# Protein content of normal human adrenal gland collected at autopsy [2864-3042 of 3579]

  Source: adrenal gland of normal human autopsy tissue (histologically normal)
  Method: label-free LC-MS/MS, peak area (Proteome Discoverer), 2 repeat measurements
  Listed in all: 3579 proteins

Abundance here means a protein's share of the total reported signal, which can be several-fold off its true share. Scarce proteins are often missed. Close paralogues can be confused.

2864. UBE3B, Ubiquitin-protein ligase E3B [Q7Z3V4]: 7.2 ppm, detected in 1 of 2
2865. RP2, Protein XRP2 [O75695]: 7.2 ppm
2866. HTRA2, Serine protease HTRA2, mitochondrial [O43464]: 7.2 ppm, detected in 1 of 2
2867. MTOR, Serine/threonine-protein kinase mTOR [P42345]: 7.1 ppm
2868. IGKV1-27, Immunoglobulin kappa variable 1-27 [A0A075B6S5]: 7.1 ppm, detected in 1 of 2
2869. NOP9, Nucleolar protein 9 [Q86U38]: 7.1 ppm, detected in 1 of 2
2870. SPTLC2, Serine palmitoyltransferase 2 [O15270]: 7.1 ppm
2871. PODN, Podocan [Q7Z5L7]: 7.1 ppm, detected in 1 of 2
2872. ATXN10, Ataxin-10 [Q9UBB4]: 7.1 ppm
2873. NDEL1, Nuclear distribution protein nudE-like 1 [Q9GZM8]: 7.1 ppm
2874. NDE1, Nuclear distribution protein nudE homolog 1 [Q9NXR1]: 7.1 ppm
2875. APOL2, Apolipoprotein L2 [Q9BQE5]: 7.1 ppm, detected in 1 of 2
2876. PLXNB2, Plexin-B2 [O15031]: 7 ppm
2877. ADSL, Adenylosuccinate lyase [P30566]: 7 ppm, detected in 1 of 2
2878. UCHL5, Ubiquitin carboxyl-terminal hydrolase isozyme L5 [Q9Y5K5]: 7 ppm, detected in 1 of 2
2879. GLYR1, Cytokine-like nuclear factor N-PAC [Q49A26]: 7 ppm
2880. NEGR1, Neuronal growth regulator 1 [Q7Z3B1]: 7 ppm, detected in 1 of 2
2881. SMC3, Structural maintenance of chromosomes protein 3 [Q9UQE7]: 7 ppm
2882. SLITRK4, SLIT and NTRK-like protein 4 [Q8IW52]: 7 ppm
2883. HERC4, Probable E3 ubiquitin-protein ligase HERC4 [Q5GLZ8]: 7 ppm, detected in 1 of 2
2884. STX5, Syntaxin-5 [Q13190]: 7 ppm, detected in 1 of 2
2885. LRRC58, Leucine-rich repeat-containing protein 58 [Q96CX6]: 7 ppm
2886. MRPL22, Large ribosomal subunit protein uL22m [Q9NWU5]: 7 ppm
2887. SELENOO, Protein adenylyltransferase SelO, mitochondrial [Q9BVL4]: 7 ppm
2888. MAGT1, Dolichyl-diphosphooligosaccharide--protein glycosyltransferase subunit MAGT1 [Q9H0U3]: 7 ppm, detected in 1 of 2
2889. FMOD, Fibromodulin [Q06828]: 6.9 ppm
2890. NHLRC3, NHL repeat-containing protein 3 [Q5JS37]: 6.9 ppm, detected in 1 of 2
2891. TBC1D23, TBC1 domain family member 23 [Q9NUY8]: 6.9 ppm
2892. GGCX, Vitamin K-dependent gamma-carboxylase [P38435]: 6.9 ppm, detected in 1 of 2
2893. BAX, Apoptosis regulator BAX [Q07812]: 6.9 ppm, detected in 1 of 2
2894. SF1, Splicing factor 1 [Q15637]: 6.9 ppm, detected in 1 of 2
2895. GGA1, ADP-ribosylation factor-binding protein GGA1 [Q9UJY5]: 6.9 ppm
2896. PTTG1IP, Pituitary tumor-transforming gene 1 protein-interacting protein [P53801]: 6.8 ppm, detected in 1 of 2
2897. DECR2, Peroxisomal 2,4-dienoyl-CoA reductase [(3E)-enoyl-CoA-producing] [Q9NUI1]: 6.8 ppm
2898. TACO1, Translational activator of cytochrome c oxidase 1 [Q9BSH4]: 6.8 ppm, detected in 1 of 2
2899. P4HA1, Prolyl 4-hydroxylase subunit alpha-1 [P13674]: 6.8 ppm
2900. EPS15, Epidermal growth factor receptor substrate 15 [P42566]: 6.8 ppm
2901. MESD, LRP chaperone MESD [Q14696]: 6.8 ppm, detected in 1 of 2
2902. FAM114A2, Protein FAM114A2 [Q9NRY5]: 6.8 ppm
2903. PROS1, Vitamin K-dependent protein S [P07225]: 6.8 ppm
2904. ELAVL2, ELAV-like protein 2 [Q12926]: 6.8 ppm, detected in 1 of 2
2905. ELAVL4, ELAV-like protein 4 [P26378]: 6.8 ppm, detected in 1 of 2
2906. IGKV4-1, Immunoglobulin kappa variable 4-1 [P06312]: 6.7 ppm, detected in 1 of 2
2907. VPS13A, Intermembrane lipid transfer protein VPS13A [Q96RL7]: 6.7 ppm
2908. PTPRE, Receptor-type tyrosine-protein phosphatase epsilon [P23469]: 6.7 ppm
2909. ATPAF2, ATP synthase mitochondrial F1 complex assembly factor 2 [Q8N5M1]: 6.7 ppm, detected in 1 of 2
2910. RAI14, Ankycorbin [Q9P0K7]: 6.6 ppm
2911. BAZ1B, Tyrosine-protein kinase BAZ1B [Q9UIG0]: 6.6 ppm
2912. NUCKS1, Nuclear ubiquitous casein and cyclin-dependent kinase substrate 1 [Q9H1E3]: 6.6 ppm
2913. KLC1, Kinesin light chain 1 [Q07866]: 6.6 ppm, detected in 1 of 2
2914. EXOC5, Exocyst complex component 5 [O00471]: 6.6 ppm
2915. SCFD2, Sec1 family domain-containing protein 2 [Q8WU76]: 6.6 ppm
2916. EDC4, Enhancer of mRNA-decapping protein 4 [Q6P2E9]: 6.6 ppm, detected in 1 of 2
2917. DHRS7B, Dehydrogenase/reductase SDR family member 7B [Q6IAN0]: 6.6 ppm
2918. ECHDC1, Ethylmalonyl-CoA decarboxylase [Q9NTX5]: 6.6 ppm, detected in 1 of 2
2919. PYM1, Partner of Y14 and mago [Q9BRP8]: 6.6 ppm, detected in 1 of 2
2920. WDR82, WD repeat-containing protein 82 [Q6UXN9]: 6.6 ppm, detected in 1 of 2
2921. PYCR2, Pyrroline-5-carboxylate reductase 2 [Q96C36]: 6.6 ppm, detected in 1 of 2
2922. PYCR1, Pyrroline-5-carboxylate reductase 1, mitochondrial [P32322]: 6.6 ppm, detected in 1 of 2
2923. MTFP1, Mitochondrial fission process protein 1 [Q9UDX5]: 6.6 ppm, detected in 1 of 2
2924. LZIC, Protein LZIC [Q8WZA0]: 6.5 ppm
2925. TUBGCP2, Gamma-tubulin complex component 2 [Q9BSJ2]: 6.5 ppm
2926. IKBIP, Inhibitor of nuclear factor kappa-B kinase-interacting protein [Q70UQ0]: 6.5 ppm
2927. ATE1, Arginyl-tRNA--protein transferase 1 [O95260]: 6.5 ppm, detected in 1 of 2
2928. DHODH, Dihydroorotate dehydrogenase (quinone), mitochondrial [Q02127]: 6.5 ppm
2929. PROCR, Endothelial protein C receptor [Q9UNN8]: 6.5 ppm, detected in 1 of 2
2930. LUC7L3, Luc7-like protein 3 [O95232]: 6.5 ppm
2931. SAE1, SUMO-activating enzyme subunit 1 [Q9UBE0]: 6.5 ppm
2932. SNRPA, U1 small nuclear ribonucleoprotein A [P09012]: 6.5 ppm, detected in 1 of 2
2933. NUDT9, ADP-ribose pyrophosphatase, mitochondrial [Q9BW91]: 6.5 ppm, detected in 1 of 2
2934. SQSTM1, Sequestosome-1 [Q13501]: 6.5 ppm
2935. WDR44, WD repeat-containing protein 44 [Q5JSH3]: 6.5 ppm, detected in 1 of 2
2936. CCDC91, Coiled-coil domain-containing protein 91 [Q7Z6B0]: 6.5 ppm, detected in 1 of 2
2937. GIMAP4, GTPase IMAP family member 4 [Q9NUV9]: 6.5 ppm, detected in 1 of 2
2938. SLC1A4, Neutral amino acid transporter A [P43007]: 6.4 ppm
2939. TBCB, Tubulin-folding cofactor B [Q99426]: 6.4 ppm
2940. SLC35B2, Adenosine 3'-phospho 5'-phosphosulfate transporter 1 [Q8TB61]: 6.4 ppm, detected in 1 of 2
2941. MRPL16, Large ribosomal subunit protein uL16m [Q9NX20]: 6.4 ppm
2942. ARIH1, E3 ubiquitin-protein ligase ARIH1 [Q9Y4X5]: 6.4 ppm
2943. SMAP2, Stromal membrane-associated protein 2 [Q8WU79]: 6.4 ppm, detected in 1 of 2
2944. MAP2K1, Dual specificity mitogen-activated protein kinase kinase 1 [Q02750]: 6.4 ppm
2945. KIF13B, Kinesin-like protein KIF13B [Q9NQT8]: 6.4 ppm
2946. TRMT10C, tRNA methyltransferase 10 homolog C [Q7L0Y3]: 6.4 ppm
2947. CNBP, CCHC-type zinc finger nucleic acid binding protein [P62633]: 6.4 ppm
2948. IGLV3-25, Immunoglobulin lambda variable 3-25 [P01717]: 6.4 ppm, detected in 1 of 2
2949. MRI1, Methylthioribose-1-phosphate isomerase [Q9BV20]: 6.4 ppm, detected in 1 of 2
2950. VCAM1, Vascular cell adhesion protein 1 [P19320]: 6.4 ppm, detected in 1 of 2
2951. LTBP4, Latent-transforming growth factor beta-binding protein 4 [Q8N2S1]: 6.3 ppm
2952. PMS2, Mismatch repair endonuclease PMS2 [P54278]: 6.3 ppm, detected in 1 of 2
2953. HMGN2, Non-histone chromosomal protein HMG-17 [P05204]: 6.3 ppm
2954. CLPB, Mitochondrial disaggregase [Q9H078]: 6.3 ppm
2955. MTFR1L, Mitochondrial fission regulator 1-like [Q9H019]: 6.3 ppm
2956. SUN1, SUN domain-containing protein 1 [O94901]: 6.3 ppm
2957. DDI2, Protein DDI1 homolog 2 [Q5TDH0]: 6.3 ppm, detected in 1 of 2
2958. ERLEC1, Endoplasmic reticulum lectin 1 [Q96DZ1]: 6.3 ppm
2959. SMARCA1, SWI/SNF-related matrix-associated actin-dependent regulator of chromatin subfamily A member 1 [P28370]: 6.3 ppm
2960. SNX27, Sorting nexin-27 [Q96L92]: 6.2 ppm
2961. GUSB, Beta-glucuronidase [P08236]: 6.2 ppm
2962. ARHGAP10, Rho GTPase-activating protein 10 [A1A4S6]: 6.2 ppm, detected in 1 of 2
2963. OBSCN, Obscurin [Q5VST9]: 6.2 ppm, detected in 1 of 2
2964. HCLS1, Hematopoietic lineage cell-specific protein [P14317]: 6.2 ppm
2965. C1R, Complement C1r subcomponent [P00736]: 6.2 ppm
2966. CCDC168, Leucine-rich repeat transmembrane protein CCDC168 [Q8NDH2]: 6.2 ppm, detected in 1 of 2
2967. TOMM40, Mitochondrial import receptor subunit TOM40 homolog [O96008]: 6.2 ppm
2968. CIAO1, Probable cytosolic iron-sulfur protein assembly protein CIAO1 [O76071]: 6.2 ppm
2969. IDI1, Isopentenyl-diphosphate Delta-isomerase 1 [Q13907]: 6.2 ppm
2970. TRAPPC11, Trafficking protein particle complex subunit 11 [Q7Z392]: 6.1 ppm
2971. LGALS9, Galectin-9 [O00182]: 6.1 ppm
2972. MRPL46, Large ribosomal subunit protein mL46 [Q9H2W6]: 6.1 ppm
2973. LUC7L, Putative RNA-binding protein Luc7-like 1 [Q9NQ29]: 6.1 ppm, detected in 1 of 2
2974. PSIP1, PC4 and SFRS1-interacting protein [O75475]: 6.1 ppm
2975. POLR2A, DNA-directed RNA polymerase II subunit RPB1 [P24928]: 6 ppm
2976. DBI, Acyl-CoA-binding protein [P07108]: 6 ppm
2977. SPON1, Spondin-1 [Q9HCB6]: 6 ppm, detected in 1 of 2
2978. GTF2I, General transcription factor II-I [P78347]: 6 ppm
2979. PI4KA, Phosphatidylinositol 4-kinase alpha [P42356]: 6 ppm
2980. SYNE1, Nesprin-1 [Q8NF91]: 6 ppm
2981. LNPK, Endoplasmic reticulum junction formation protein lunapark [Q9C0E8]: 6 ppm, detected in 1 of 2
2982. CHCHD1, Small ribosomal subunit protein mS37 [Q96BP2]: 6 ppm, detected in 1 of 2
2983. NDUFS4, NADH dehydrogenase [ubiquinone] iron-sulfur protein 4, mitochondrial [O43181]: 6 ppm
2984. PDPK1, 3-phosphoinositide-dependent protein kinase 1 [O15530]: 6 ppm, detected in 1 of 2
2985. CADM1, Cell adhesion molecule 1 [Q9BY67]: 6 ppm, detected in 1 of 2
2986. MRPL17, Large ribosomal subunit protein bL17m [Q9NRX2]: 5.9 ppm
2987. CUL2, Cullin-2 [Q13617]: 5.9 ppm
2988. GGT1, Glutathione hydrolase 1 proenzyme [P19440]: 5.9 ppm, detected in 1 of 2
2989. STX17, Syntaxin-17 [P56962]: 5.9 ppm, detected in 1 of 2
2990. MRPS17, Small ribosomal subunit protein uS17m [Q9Y2R5]: 5.9 ppm, detected in 1 of 2
2991. PPID, Peptidyl-prolyl cis-trans isomerase D [Q08752]: 5.9 ppm, detected in 1 of 2
2992. LNPEP, Leucyl-cystinyl aminopeptidase [Q9UIQ6]: 5.9 ppm, detected in 1 of 2
2993. GRN, Progranulin [P28799]: 5.9 ppm, detected in 1 of 2
2994. EMC2, ER membrane protein complex subunit 2 [Q15006]: 5.9 ppm, detected in 1 of 2
2995. HMBS, Porphobilinogen deaminase [P08397]: 5.9 ppm, detected in 1 of 2
2996. SPART, Spartin [Q8N0X7]: 5.9 ppm
2997. PPP2R5A, Serine/threonine-protein phosphatase 2A 56 kDa regulatory subunit alpha isoform [Q15172]: 5.8 ppm, detected in 1 of 2
2998. NCKAP1, Nck-associated protein 1 [Q9Y2A7]: 5.8 ppm
2999. PTEN, Phosphatidylinositol 3,4,5-trisphosphate 3-phosphatase and dual-specificity protein phosphatase PTEN [P60484]: 5.8 ppm, detected in 1 of 2
3000. MRPL11, Large ribosomal subunit protein uL11m [Q9Y3B7]: 5.8 ppm, detected in 1 of 2
3001. MMS19, MMS19 nucleotide excision repair protein homolog [Q96T76]: 5.8 ppm
3002. TSFM, Elongation factor Ts, mitochondrial [P43897]: 5.8 ppm, detected in 1 of 2
3003. PPOX, Protoporphyrinogen oxidase [P50336]: 5.8 ppm
3004. ELN, Elastin [P15502]: 5.8 ppm, detected in 1 of 2
3005. CNST, Consortin [Q6PJW8]: 5.8 ppm
3006. ENPEP, Glutamyl aminopeptidase [Q07075]: 5.7 ppm
3007. CDK5, Cyclin-dependent kinase 5 [Q00535]: 5.7 ppm, detected in 1 of 2
3008. CYBRD1, Plasma membrane ascorbate-dependent reductase CYBRD1 [Q53TN4]: 5.7 ppm, detected in 1 of 2
3009. NT5C3A, Cytosolic 5'-nucleotidase 3A [Q9H0P0]: 5.7 ppm, detected in 1 of 2
3010. ACAD11, Acyl-CoA dehydrogenase family member 11 [Q709F0]: 5.7 ppm, detected in 1 of 2
3011. PTER, N-acetyltaurine hydrolase [Q96BW5]: 5.7 ppm
3012. SYBU, Syntabulin [Q9NX95]: 5.7 ppm
3013. CCZ1B, Vacuolar fusion protein CCZ1 homolog B [P86790]: 5.7 ppm, detected in 1 of 2
3014. KCNAB2, Voltage-gated potassium channel subunit beta-2 [Q13303]: 5.7 ppm, detected in 1 of 2
3015. NCSTN, Nicastrin [Q92542]: 5.7 ppm, detected in 1 of 2
3016. TIMM21, Mitochondrial import inner membrane translocase subunit Tim21 [Q9BVV7]: 5.7 ppm
3017. TMEM41A, Transmembrane protein 41A [Q96HV5]: 5.7 ppm, detected in 1 of 2
3018. NEK7, Serine/threonine-protein kinase Nek7 [Q8TDX7]: 5.7 ppm, detected in 1 of 2
3019. NUP98, Nuclear pore complex protein Nup98-Nup96 [P52948]: 5.7 ppm, detected in 1 of 2
3020. TRAPPC1, Trafficking protein particle complex subunit 1 [Q9Y5R8]: 5.6 ppm, detected in 1 of 2
3021. MDP1, Magnesium-dependent phosphatase 1 [Q86V88]: 5.6 ppm, detected in 1 of 2
3022. ARSA, Arylsulfatase A [P15289]: 5.6 ppm
3023. POLR2E, DNA-directed RNA polymerases I, II, and III subunit RPABC1 [P19388]: 5.6 ppm, detected in 1 of 2
3024. CPE, Carboxypeptidase E [P16870]: 5.6 ppm
3025. WDFY1, WD repeat and FYVE domain-containing protein 1 [Q8IWB7]: 5.6 ppm, detected in 1 of 2
3026. ARHGAP45, Rho GTPase-activating protein 45 [Q92619]: 5.6 ppm, detected in 1 of 2
3027. CD5L, CD5 antigen-like [O43866]: 5.6 ppm, detected in 1 of 2
3028. IPO4, Importin-4 [Q8TEX9]: 5.6 ppm
3029. NUP188, Nucleoporin NUP188 [Q5SRE5]: 5.5 ppm
3030. DPY19L1, Protein C-mannosyl-transferase DPY19L1 [Q2PZI1]: 5.5 ppm, detected in 1 of 2
3031. CKAP5, Cytoskeleton-associated protein 5 [Q14008]: 5.5 ppm
3032. TANGO2, Transport and Golgi organization protein 2 homolog [Q6ICL3]: 5.5 ppm
3033. CLIC2, Chloride intracellular channel protein 2 [O15247]: 5.5 ppm, detected in 1 of 2
3034. PTPN1, Tyrosine-protein phosphatase non-receptor type 1 [P18031]: 5.5 ppm, detected in 1 of 2
3035. NNMT, Nicotinamide N-methyltransferase [P40261]: 5.5 ppm
3036. DNAJC10, DnaJ homolog subfamily C member 10 [Q8IXB1]: 5.5 ppm
3037. STRN, Striatin [O43815]: 5.5 ppm, detected in 1 of 2
3038. SLC25A18, Mitochondrial glutamate carrier 2 [Q9H1K4]: 5.5 ppm, detected in 1 of 2
3039. CFAP43, Cilia- and flagella-associated protein 43 [Q8NDM7]: 5.5 ppm, detected in 1 of 2
3040. NRAS, GTPase NRas [P01111]: 5.5 ppm, detected in 1 of 2
3041. EIF4G2, Eukaryotic translation initiation factor 4 gamma 2 [P78344]: 5.5 ppm
3042. HNMT, Histamine N-methyltransferase [P50135]: 5.5 ppm, detected in 1 of 2